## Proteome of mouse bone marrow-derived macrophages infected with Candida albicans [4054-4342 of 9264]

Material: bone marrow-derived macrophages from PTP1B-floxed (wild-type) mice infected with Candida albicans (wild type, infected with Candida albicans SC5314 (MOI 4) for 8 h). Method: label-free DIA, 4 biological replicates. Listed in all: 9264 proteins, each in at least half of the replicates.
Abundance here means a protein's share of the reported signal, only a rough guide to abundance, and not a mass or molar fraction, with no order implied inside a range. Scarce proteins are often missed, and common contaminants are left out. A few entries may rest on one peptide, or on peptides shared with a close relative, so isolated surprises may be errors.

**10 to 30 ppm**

| gene name | protein name | matched species |
| --- | --- | --- |
| Aagab | Alpha- and gamma-adaptin-binding protein p34 | Mus musculus |
| Abhd14b | Putative protein-lysine deacylase ABHD14B | Mus musculus |
| Acbd5 | Acyl-CoA-binding domain-containing protein 5 | Mus musculus |
| Acox1 | Peroxisomal acyl-coenzyme A oxidase 1 | Mus musculus |
| Acyp1 | Acylphosphatase-1 | Mus musculus |
| Adissp | Adipose-secreted signaling protein | Mus musculus |
| Adprs | ADP-ribosylhydrolase ARH3 | Mus musculus |
| Agap3 | Arf-GAP with GTPase, ANK repeat and PH domain-containing protein 3 | Mus musculus |
| Ago1 | Protein argonaute-1 | Mus musculus |
| Aifm2 | Ferroptosis suppressor protein 1 | Mus musculus |
| Akap8 | A-kinase anchor protein 8 | Mus musculus |
| Aldh7a1 | Alpha-aminoadipic semialdehyde dehydrogenase | Mus musculus |
| ANP1 | Anp1p | Candida albicans |
| Ap1s1 | AP-1 complex subunit sigma-1A | Mus musculus |
| APE3 | Peptide hydrolase | Candida albicans |
| ARF3 | Arf3p | Candida albicans |
| Arfgap3 | ADP-ribosylation factor GTPase-activating protein 3 | Mus musculus |
| Arl2 | ADP-ribosylation factor-like protein 2 | Mus musculus |
| ARO7 | Chorismate mutase | Candida albicans |
| ARP9 | Arp9p | Candida albicans |
| Arsb | Arylsulfatase B | Mus musculus |
| Atg4b | Cysteine protease ATG4B | Mus musculus |
| Atp5mj | ATP synthase F(0) complex subunit j, mitochondrial | Mus musculus |
| Atp9b | Probable phospholipid-transporting ATPase IIB | Mus musculus |
| Auh | Methylglutaconyl-CoA hydratase, mitochondrial | Mus musculus |
| Bicd2 | Protein bicaudal D homolog 2 | Mus musculus |
| Bloc1s1 | Biogenesis of lysosome-related organelles complex 1 subunit 1 | Mus musculus |
| BNA1 | 3-hydroxyanthranilate 3,4-dioxygenase | Candida albicans |
| BRE1 | E3 ubiquitin-protein ligase BRE1 | Candida albicans |
| Bud31 | Protein BUD31 homolog | Mus musculus |
| CAALFM_C101010WA | NADH dehydrogenase [ubiquinone] iron-sulfur protein 4, mitochondrial | Candida albicans |
| Cab39l | Calcium-binding protein 39-like | Mus musculus |
| Camk2g | Calcium/calmodulin-dependent protein kinase type II subunit gamma | Mus musculus |
| Ccdc124 | Coiled-coil domain-containing protein 124 | Mus musculus |
| Ccdc158 | Coiled-coil domain-containing protein 158 | Mus musculus |
| Ccdc6 | Coiled-coil domain-containing protein 6 | Mus musculus |
| Ccz1 | Vacuolar fusion protein CCZ1 homolog | Mus musculus |
| Celf1 | CUGBP Elav-like family member 1 | Mus musculus |
| Cisd1 | CDGSH iron-sulfur domain-containing protein 1 | Mus musculus |
| Clasp1 | CLIP-associating protein 1 | Mus musculus |
| Clcn5 | H(+)/Cl(-) exchange transporter 5 | Mus musculus |
| Clec4e | C-type lectin domain family 4 member E | Mus musculus |
| Crot | Peroxisomal carnitine O-octanoyltransferase | Mus musculus |
| CSM1 | Monopolin complex subunit Csm1/Pcs1 C-terminal domain-containing protein | Candida albicans |
| Cst3 | Cystatin-C | Mus musculus |
| CTM1 | Cytochrome c lysine N-methyltransferase | Candida albicans |
| CTP1 | Mitochondrial thiamine pyrophosphate carrier 1 | Candida albicans |
| Ddx27 | Probable ATP-dependent RNA helicase DDX27 | Mus musculus |
| Dennd1a | DENN domain-containing protein 1A | Mus musculus |
| DFG5 | Mannan endo-1,6-alpha-mannosidase DFG5 | Candida albicans |
| Dis3l2 | DIS3-like exonuclease 2 | Mus musculus |
| Dnajb4 | DnaJ homolog subfamily B member 4 | Mus musculus |
| Dop1b | Protein DOP1B | Mus musculus |
| ECM17 | Sulfite reductase (NADPH) subunit beta | Candida albicans |
| Eefsec | Selenocysteine-specific elongation factor | Mus musculus |
| Eml3 | Echinoderm microtubule-associated protein-like 3 | Mus musculus |
| Eml4 | Echinoderm microtubule-associated protein-like 4 | Mus musculus |
| Epb41l3 | Band 4.1-like protein 3 | Mus musculus |
| Eps8 | Epidermal growth factor receptor kinase substrate 8 | Mus musculus |
| ERG26 | Sterol-4-alpha-carboxylate 3-dehydrogenase ERG26, decarboxylating | Candida albicans |
| Fam136a | Protein FAM136A | Mus musculus |
| FESUR1 | Fesur1p | Candida albicans |
| Fgd4 | FYVE, RhoGEF and PH domain-containing protein 4 | Mus musculus |
| Fhip2b | FHF complex subunit HOOK-interacting protein 2B | Mus musculus |
| FRE30 | Fre30p | Candida albicans |
| FRRS1 | Ferric-chelate reductase 1 | Mus musculus |
| Gatad2a | Transcriptional repressor p66 alpha | Mus musculus |
| GCD2 | Translation initiation factor eIF2B subunit delta | Candida albicans |
| GDA1 | Guanosine-diphosphatase | Candida albicans |
| Gnl1 | Guanine nucleotide-binding protein-like 1 | Mus musculus |
| Golph3 | Golgi phosphoprotein 3 | Mus musculus |
| Gopc | Golgi-associated PDZ and coiled-coil motif-containing protein | Mus musculus |
| Grhpr | Glyoxylate reductase/hydroxypyruvate reductase | Mus musculus |
| Gstm5 | Glutathione S-transferase Mu 5 | Mus musculus |
| Gtf2b | Transcription initiation factor IIB | Mus musculus |
| H2-Ab1 | H-2 class II histocompatibility antigen, A beta chain | Mus musculus |
| H2-T23 | H-2 class I histocompatibility antigen, D-37 alpha chain | Mus musculus |
| Hars2 | Histidine--tRNA ligase, mitochondrial | Mus musculus |
| Hdgfl2 | Hepatoma-derived growth factor-related protein 2 | Mus musculus |
| Heatr1 | G3X9HEAT repeat-containing protein 1 | Mus musculus |
| Heatr3 | HEAT repeat-containing protein 3 | Mus musculus |
| Hibch | 3-hydroxyisobutyryl-CoA hydrolase, mitochondrial | Mus musculus |
| HIS5 | Imidazole acetol-phosphate transaminase | Candida albicans |
| HOC1 | Alpha-1,6-mannosyltransferase | Candida albicans |
| Hps5 | BLOC-2 complex member HPS5 | Mus musculus |
| Hycc1 | Hyccin | Mus musculus |
| Impact | Protein IMPACT | Mus musculus |
| Impdh1 | Inosine-5'-monophosphate dehydrogenase 1 | Mus musculus |
| Itm2b | Integral membrane protein 2B | Mus musculus |
| Kgd4 | Alpha-ketoglutarate dehydrogenase component 4 | Mus musculus |
| Kifap3 | Kinesin-associated protein 3 | Mus musculus |
| KIN2 | non-specific serine/threonine protein kinase | Candida albicans |
| KRE5 | Kre5p | Candida albicans |
| Ktn1 | Kinectin | Mus musculus |
| Lemd3 | Inner nuclear membrane protein Man1 | Mus musculus |
| Lgals8 | Galectin-8 | Mus musculus |
| Limd2 | LIM domain-containing protein 2 | Mus musculus |
| Lrch1 | Leucine-rich repeat and calponin homology domain-containing protein 1 | Mus musculus |
| Lsm8 | U6 snRNA-associated Sm-like protein LSm8 | Mus musculus |
| Mad1l1 | Mitotic spindle assembly checkpoint protein MAD1 | Mus musculus |
| Map1lc3b | Microtubule-associated protein 1 light chain 3 beta | Mus musculus |
| MAS2 | Mitochondrial-processing protease subunit alpha | Candida albicans |
| MCM2 | DNA replication licensing factor MCM2 | Candida albicans |
| MCM3 | DNA replication licensing factor MCM3 | Candida albicans |
| Mdn1 | A2Midasin | Mus musculus |
| Mgat1 | Alpha-1,3-mannosyl-glycoprotein 2-beta-N-acetylglucosaminyltransferase | Mus musculus |
| Mlf2 | Myeloid leukemia factor 2 | Mus musculus |
| MNN26 | Alpha-1,2-mannosyltransferase MNN26 | Candida albicans |
| Mob2 | MOB kinase activator 2 | Mus musculus |
| MRP8 | Mrp8p | Candida albicans |
| MRPL36 | Mitochondrial 54S ribosomal protein YmL36 | Candida albicans |
| MRPL51 | Large ribosomal subunit protein mL43 | Candida albicans |
| MRPL6 | Mitochondrial 54S ribosomal protein YmL16 | Candida albicans |
| Mrps22 | Small ribosomal subunit protein mS22 | Mus musculus |
| MRS7 | Mrs7p | Candida albicans |
| MSC7 | Meiotic recombination directing protein | Candida albicans |
| Msh2 | DNA mismatch repair protein Msh2 | Mus musculus |
| MSN5 | Karyopherin | Candida albicans |
| Mycbp | c-Myc-binding protein | Mus musculus |
| MYO5 | Myosin-5 | Candida albicans |
| Ncapg | E9Non-SMC condensin I complex, subunit G | Mus musculus |
| Ndufa11 | NADH dehydrogenase [ubiquinone] 1 alpha subcomplex subunit 11 | Mus musculus |
| Ndufc2 | NADH dehydrogenase [ubiquinone] 1 subunit C2 | Mus musculus |
| Ndufs5 | NADH dehydrogenase [ubiquinone] iron-sulfur protein 5 | Mus musculus |
| Nedd4l | E3 ubiquitin-protein ligase NEDD4-like | Mus musculus |
| Nemf | Ribosome quality control complex subunit NEMF | Mus musculus |
| Nifk | MKI67 FHA domain-interacting nucleolar phosphoprotein | Mus musculus |
| Nme3 | Nucleoside diphosphate kinase 3 | Mus musculus |
| NMT1 | Glycylpeptide N-tetradecanoyltransferase | Candida albicans |
| Notch2 | Neurogenic locus notch homolog protein 2 | Mus musculus |
| Ntpcr | Cancer-related nucleoside-triphosphatase homolog | Mus musculus |
| NUO3 | Uncharacterized protein | Candida albicans |
| orf19.10021 | Nucleoporin | Candida albicans |
| orf19.10056 | Mitochondrial 37S ribosomal protein MRPS28 | Candida albicans |
| orf19.10162 | Mitochondrial 54S ribosomal protein YmL20 | Candida albicans |
| orf19.10437 | Translation machinery-associated protein 20 | Candida albicans |
| orf19.10563 | Aldehyde dehydrogenase domain-containing protein | Candida albicans |
| orf19.11170 | ATP synthase complex assembly protein | Candida albicans |
| orf19.11173 | Bifunctional fructose-2,6-bisphosphate 2-phosphatase/6-phosphofructo-2-kinase | Candida albicans |
| orf19.11460 | Ribosome-interacting GTPase 2 | Candida albicans |
| orf19.11512 | WD_REPEATS_REGION domain-containing protein | Candida albicans |
| orf19.11652 | Mitochondrial 37S ribosomal protein MRPS17 | Candida albicans |
| orf19.11968 | rRNA-processing protein EBP2 | Candida albicans |
| orf19.11978 | DNA-binding ATPase | Candida albicans |
| orf19.12012 | Transcription elongation factor | Candida albicans |
| orf19.12066 | F-actin-capping protein subunit beta | Candida albicans |
| orf19.12418 | nicotinamide-nucleotide adenylyltransferase | Candida albicans |
| orf19.12635 | Programmed cell death protein 2 C-terminal domain-containing protein | Candida albicans |
| orf19.12668 | Mitochondrial 37S ribosomal protein RSM18 | Candida albicans |
| orf19.12875 | Mitochondrial 54S ribosomal protein RML2 | Candida albicans |
| orf19.12971 | GFO_IDH_MocA domain-containing protein | Candida albicans |
| orf19.13114 | Endoplasmic reticulum transmembrane protein | Candida albicans |
| orf19.13796 | Serine C-palmitoyltransferase | Candida albicans |
| orf19.14176 | NADH dehydrogenase [ubiquinone] 1 alpha subcomplex subunit 1 | Candida albicans |
| orf19.332.1 | NADH dehydrogenase [ubiquinone] iron-sulfur protein 5 | Candida albicans |
| orf19.5006.2 | SNAP receptor | Candida albicans |
| orf19.6062.3 | MICOS complex subunit MIC19 | Candida albicans |
| orf19.7306 | Pyridoxine 4-dehydrogenase | Candida albicans |
| orf19.7386 | Uncharacterized protein | Candida albicans |
| orf19.7433 | FG-nucleoporin | Candida albicans |
| orf19.7478 | Trans-hexaprenyltranstransferase | Candida albicans |
| orf19.7485 | Mitochondrial 54S ribosomal protein YmL9 | Candida albicans |
| orf19.8045 | MICOS complex subunit | Candida albicans |
| orf19.8169 | Chromatin modification protein | Candida albicans |
| orf19.8229 | Aminotransferase class I/classII domain-containing protein | Candida albicans |
| orf19.8306 | Mitochondrial 37S ribosomal protein YmS18 | Candida albicans |
| orf19.8832 | DNA-directed RNA polymerase II core subunit | Candida albicans |
| orf19.8920 | Aldo-keto reductase superfamily protein | Candida albicans |
| orf19.9035 | Glutamine-dependent NAD(+) synthetase | Candida albicans |
| orf19.9089 | Vacuolar protein sorting-associated protein 74 | Candida albicans |
| orf19.9104 | Mitochondrial transcription factor 1 | Candida albicans |
| orf19.9193 | NADH dehydrogenase [ubiquinone] 1 alpha subcomplex subunit | Candida albicans |
| orf19.9255 | RNA helicase | Candida albicans |
| orf19.9357 | WD_REPEATS_REGION domain-containing protein | Candida albicans |
| orf19.9445 | Sedoheptulose-bisphosphatase | Candida albicans |
| orf19.9818 | Proteasome assembly chaperone 2 | Candida albicans |
| orf19.9864 | Uncharacterized protein | Candida albicans |
| orf19.9899 | Thiosulfate sulfurtransferase | Candida albicans |
| orf19.9952 | Mitochondrial peculiar membrane protein 1 | Candida albicans |
| Paip1 | Polyadenylate-binding protein-interacting protein 1 | Mus musculus |
| PAN1 | Actin cytoskeleton-regulatory complex protein PAN1 | Candida albicans |
| Parp12 | Protein mono-ADP-ribosyltransferase PARP12 | Mus musculus |
| Pef1 | Peflin | Mus musculus |
| Pex19 | Peroxisomal biogenesis factor 19 | Mus musculus |
| Pip4p1 | Type 1 phosphatidylinositol 4,5-bisphosphate 4-phosphatase | Mus musculus |
| Pip4p2 | Type 2 phosphatidylinositol 4,5-bisphosphate 4-phosphatase | Mus musculus |
| PLC2 | Plc2p | Candida albicans |
| Plxnc1 | Plexin-C1 | Mus musculus |
| PMR1 | Calcium-transporting ATPase | Candida albicans |
| PNP1 | Purine nucleoside phosphorylase | Candida albicans |
| Poldip2 | Polymerase delta-interacting protein 2 | Mus musculus |
| Poldip3 | Polymerase delta-interacting protein 3 | Mus musculus |
| Polr2e | DNA-directed RNA polymerases I, II, and III subunit RPABC1 | Mus musculus |
| POT1 | Acetyl-CoA C-acyltransferase | Candida albicans |
| Ppa2 | Inorganic pyrophosphatase 2, mitochondrial | Mus musculus |
| Ppfibp2 | Liprin-beta-2 | Mus musculus |
| Ppm1b | Protein phosphatase 1B | Mus musculus |
| Pqbp1 | Polyglutamine-binding protein 1 | Mus musculus |
| Prxl2b | Prostamide/prostaglandin F synthase | Mus musculus |
| Psmd10 | 26S proteasome non-ATPase regulatory subunit 10 | Mus musculus |
| Ptcd3 | Small ribosomal subunit protein mS39 | Mus musculus |
| Ptpn9 | Tyrosine-protein phosphatase non-receptor type 9 | Mus musculus |
| Pts | 6-pyruvoyl tetrahydrobiopterin synthase | Mus musculus |
| Pum1 | Pumilio homolog 1 | Mus musculus |
| PUP1 | proteasome endopeptidase complex | Candida albicans |
| PUS1 | tRNA pseudouridine synthase 1 | Candida albicans |
| Pxk | PX domain-containing protein kinase-like protein | Mus musculus |
| Pym1 | Partner of Y14 and mago | Mus musculus |
| Ralgapa2 | Ral GTPase-activating protein subunit alpha-2 | Mus musculus |
| Ralgapb | Ral GTPase-activating protein subunit beta | Mus musculus |
| Ranbp10 | Ran-binding protein 10 | Mus musculus |
| Retreg3 | Reticulophagy regulator 3 | Mus musculus |
| Rgs14 | Regulator of G-protein signaling 14 | Mus musculus |
| RIA1 | Ribosome assembly protein 1 | Candida albicans |
| Riok3 | Serine/threonine-protein kinase RIO3 | Mus musculus |
| Rnf40 | E3 ubiquitin-protein ligase BRE1B | Mus musculus |
| ROT1 | Protein ROT1 | Candida albicans |
| Rpl22l1 | Ribosomal protein eL22-like 1 | Mus musculus |
| RPL82 | Large ribosomal subunit protein eL8A | Candida albicans |
| RPP2B | Ribosomal protein P2B | Candida albicans |
| RSC2 | Uncharacterized protein | Candida albicans |
| S100a1 | Protein S100-A1 | Mus musculus |
| SEC8 | Exocyst complex component Sec8 | Candida albicans |
| Sf3a2 | Splicing factor 3A subunit 2 | Mus musculus |
| Sf3b4 | Splicing factor 3B subunit 4 | Mus musculus |
| Sh3bgrl2 | SH3 domain-binding glutamic acid-rich-like protein 2 | Mus musculus |
| Siae | Sialate O-acetylesterase | Mus musculus |
| SLC1 | 1-acyl-sn-glycerol-3-phosphate acyltransferase | Candida albicans |
| Slc23a2 | Solute carrier family 23 member 2 | Mus musculus |
| Slc25a22 | Mitochondrial glutamate carrier 1 | Mus musculus |
| Slc35b2 | Adenosine 3'-phospho 5'-phosphosulfate transporter 1 | Mus musculus |
| SLP2 | Slp2p | Candida albicans |
| Smad2 | Mothers against decapentaplegic homolog 2 | Mus musculus |
| Smarcb1 | SWI/SNF-related matrix-associated actin-dependent regulator of chromatin subfamily B member 1 | Mus musculus |
| Snap47 | Synaptosomal-associated protein 47 | Mus musculus |
| SNF12 | SWIB domain-containing protein | Candida albicans |
| Snf8 | Vacuolar-sorting protein SNF8 | Mus musculus |
| Sntb2 | Beta-2-syntrophin | Mus musculus |
| Spart | Spartin | Mus musculus |
| Spast | Spastin | Mus musculus |
| Speg | Striated muscle-specific serine/threonine-protein kinase | Mus musculus |
| Spire2 | Protein spire homolog 2 | Mus musculus |
| Srp19 | Signal recognition particle 19 kDa protein | Mus musculus |
| Srpk2 | SRSF protein kinase 2 | Mus musculus |
| SSR1 | Covalently-linked cell wall protein 14 | Candida albicans |
| Stx5 | Syntaxin-5 | Mus musculus |
| Tbce | Tubulin-specific chaperone E | Mus musculus |
| Tbl1xr1 | F-box-like/WD repeat-containing protein TBL1XR1 | Mus musculus |
| Thsd7a | Thrombospondin type-1 domain-containing protein 7A | Mus musculus |
| Tm9sf1 | Transmembrane 9 superfamily member 1 | Mus musculus |
| Tmc5 | Transmembrane channel-like protein 5 | Mus musculus |
| Tmem120a | Transmembrane protein 120A | Mus musculus |
| Tmem205 | Transmembrane protein 205 | Mus musculus |
| Tmf1 | TATA element modulatory factor | Mus musculus |
| Tmlhe | Trimethyllysine dioxygenase, mitochondrial | Mus musculus |
| Tmsb10 | Thymosin beta-10 | Mus musculus |
| Tmx2 | Thioredoxin-related transmembrane protein 2 | Mus musculus |
| Tmx4 | Thioredoxin-related transmembrane protein 4 | Mus musculus |
| TPS3 | Trehalose 6-phosphate synthase/phosphatase complex subunit | Candida albicans |
| Trafd1 | TRAF-type zinc finger domain-containing protein 1 | Mus musculus |
| Trappc13 | Trafficking protein particle complex subunit 13 | Mus musculus |
| Trappc2l | Trafficking protein particle complex subunit 2-like protein | Mus musculus |
| Tsr1 | Pre-rRNA-processing protein TSR1 homolog | Mus musculus |
| Ubap2 | Ubiquitin-associated protein 2 | Mus musculus |
| UBC9 | E2 SUMO-conjugating protein | Candida albicans |
| Ube2l6 | Ubiquitin/ISG15-conjugating enzyme E2 L6 | Mus musculus |
| Ubl4a | Ubiquitin-like protein 4A | Mus musculus |
| Ubl5 | Ubiquitin-like protein 5 | Mus musculus |
| Ubr3 | E3 ubiquitin-protein ligase UBR3 | Mus musculus |
| Ubxn6 | UBX domain-containing protein 6 | Mus musculus |
| Uck1 | Uridine-cytidine kinase 1 | Mus musculus |
| Uhrf1 | E3 ubiquitin-protein ligase UHRF1 | Mus musculus |
| UME1 | Ume1p | Candida albicans |
| Unc13d | Protein unc-13 homolog D | Mus musculus |
| URE2 | Protein URE2 | Candida albicans |
| UTP22 | U3 small nucleolar RNA-associated protein 22 | Candida albicans |
| UTP4 | Utp4p | Candida albicans |
| Vamp2 | Vesicle-associated membrane protein 2 | Mus musculus |
| Wdr12 | Ribosome biogenesis protein WDR12 | Mus musculus |
| Xab2 | Pre-mRNA-splicing factor SYF1 | Mus musculus |
| YBP1 | CAP1-binding-protein | Candida albicans |
| YHB5 | nitric oxide dioxygenase | Candida albicans |
| Yme1l1 | ATP-dependent zinc metalloprotease YME1L1 | Mus musculus |
| Ythdf2 | YTH domain-containing family protein 2 | Mus musculus |
| Zc3h11a | Zinc finger CCCH domain-containing protein 11A | Mus musculus |
| Zeb2 | Zinc finger E-box-binding homeobox 2 | Mus musculus |
| Zfyve26 | Zinc finger FYVE domain-containing protein 26 | Mus musculus |
| Znf622 | Cytoplasmic 60S subunit biogenesis factor ZNF622 | Mus musculus |
| Zw10 | Centromere/kinetochore protein zw10 homolog | Mus musculus |